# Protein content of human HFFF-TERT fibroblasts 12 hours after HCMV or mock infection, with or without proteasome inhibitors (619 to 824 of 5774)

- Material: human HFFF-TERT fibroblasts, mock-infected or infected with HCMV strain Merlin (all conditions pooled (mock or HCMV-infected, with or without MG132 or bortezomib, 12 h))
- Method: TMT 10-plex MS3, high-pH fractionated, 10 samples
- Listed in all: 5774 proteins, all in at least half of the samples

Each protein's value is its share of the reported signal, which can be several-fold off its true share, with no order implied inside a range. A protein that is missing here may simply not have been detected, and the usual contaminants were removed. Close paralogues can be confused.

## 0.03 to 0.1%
gene_name,accession
ACACA,Q13085
ACIN1,Q9UKV3
ACTR3,P61158
ADD1,P35611
ADD3,Q9UEY8
ADK,P55263
AHNAK2,Q8IVF2
ALDH18A1,P54886
AP2A2,O94973
ARHGAP1,Q07960
ARPC2,O15144
ASPH,Q12797
C1QBP,Q07021
CAPNS1,P04632
CAPZA1,P52907
CCAR2,Q8N163
CD44,P16070
CDC42,P60953
CEP170,Q5SW79
CHD4,Q14839
CLIP1,P30622
COTL1,Q14019
CPNE1,Q99829
CPNE3,O75131
CRABP2,P29373
CSNK2A1,P68400
DDX19B,Q9UMR2
DDX24,Q9GZR7
DDX42,Q86XP3
DDX46,Q7L014
DEK,P35659
EIF2S3,P41091
EIF3I,Q13347
EPB41L2,O43491
EPS15,P42566
FARSB,Q9NSD9
FAT1,Q14517
FKBP4,Q02790
FNDC3A,Q9Y2H6
GLRX3,O76003
GSTM2,P28161
H2AX,P16104
HEATR1,Q9H583
HMGCS1,Q01581
HP1BP3,Q5SSJ5
HSPG2,P98160
LETM1,O95202
LONP1,P36776
MAGED2,Q9UNF1
MAPK1,P28482
MCM3,P25205
MCM5,P33992
MCM6,Q14566
ME1,P48163
NCAPD2,Q15021
NCKAP1,Q9Y2A7
NNMT,P40261
NOP58,Q9Y2X3
NUDC,Q9Y266
NUP155,O75694
NUP54,Q7Z3B4
NUP93,Q8N1F7
NUTF2,P61970
OGDH,Q02218
OS9,Q13438
PALLD,Q8WX93
PDXK,O00764
PFKL,P17858
PGM3,O95394
POLR2B,P30876
POR,P16435
PPP1R7,Q15435
PRDX2,P32119
PRKAR1A,P10644
PSMD8,P48556
RAB3GAP2,Q9H2M9
RAB5C,P51148
RAI14,Q9P0K7
RAP1BL,A6NIZ1
RECQL,P46063
RHOC,P08134
ROCK2,O75116
RPL14,P50914
RPL24,P83731
RPL5,P46777
RPL6,Q02878
RPS15,P62841
RPS8,P62241
RUVBL2,Q9Y230
S100A6,P06703
SAE1,Q9UBE0
SAR1B,Q9Y6B6
SART3,Q15020
SBDS,Q9Y3A5
SEC23IP,Q9Y6Y8
SEPTIN8,Q92599
SH3PXD2B,A1X283
SLC25A24,Q6NUK1
SMARCA5,O60264
SNRPD3,P62318
SNX1,Q13596
SRRM2,Q9UQ35
SUN2,Q9UH99
SUPT5H,O00267
SWAP70,Q9UH65
SYNE3,Q6ZMZ3
TFG,Q92734
TIMM44,O43615
TMPO,P42166
TPP2,P29144
TRIM25,Q14258
TRIP12,Q14669
TRRAP,Q9Y4A5
TSR1,Q2NL82
TWF1,Q12792
TXNL1,O43396
U2AF1L5,P0DN76
UAP1,Q16222
UBA2,Q9UBT2
USP47,Q96K76
ZNF638,Q14966

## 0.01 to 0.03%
symbol,protein_id
AHCYL1,O43865
AKAP9,Q99996
ALDH2,P05091
AP1B1,Q10567
APEX1,P27695
APPL2,Q8NEU8
ATP6V1A,P38606
BTF3L4,Q96K17
CASP1,P29466
CPPED1,Q9BRF8
CUL4A,Q13619
CUL5,Q93034
CYB5R1,Q9UHQ9
DAZAP1,Q96EP5
DDOST,P39656
DECR1,Q16698
DLD,P09622
DYNC1LI2,O43237
EIF4A3,P38919
EIF4G3,O43432
ERO1A,Q96HE7
FARSA,Q9Y285
FYCO1,Q9BQS8
GBA1,P04062
GLOD4,Q9HC38
GOT2,P00505
HNRNPH1,P31943
HNRNPUL1,Q9BUJ2
HPRT1,P00492
IGF2R,P11717
KPNA1,P52294
LASP1,Q14847
LRRC47,Q8N1G4
LRRC59,Q96AG4
MAP2K2,P36507
MAPRE1,Q15691
MARS1,P56192
MDH1,P40925
MPRIP,Q6WCQ1
MYO1E,Q12965
MYO9B,Q13459
NEK9,Q8TD19
NUDCD1,Q96RS6
NUP205,Q92621
PARP4,Q9UKK3
PCK2,Q16822
PLOD1,Q02809
PPWD1,Q96BP3
PRP4K,Q13523
PRPF4,O43172
PSAT1,Q9Y617
PSMA2,P25787
PSMA5,P28066
PSMB1,P20618
PSME3,P61289
PTPRS,Q13332
RAB11B,Q15907
RBBP7,Q16576
RNF213,Q63HN8
RNH1,P13489
ROCK1,Q13464
RPL7A,P62424
RPS10,P46783
RPS5,P46782
RSU1,Q15404
S100A10,P60903
SF3A3,Q12874
SLC25A4,P12235
SLC25A5,P05141
SMU1,Q2TAY7
SNX3,O60493
SNX5,Q9Y5X3
SNX9,Q9Y5X1
STK39,Q9UEW8
STXBP3,O00186
TARDBP,Q13148
TPM1,P09493
TRIOBP,Q9H2D6
UBE2N,P61088
UQCRC1,P31930
USO1,O60763
VAT1,Q99536
VPS13C,Q709C8
XRN1,Q8IZH2
ZC3HAV1,Q7Z2W4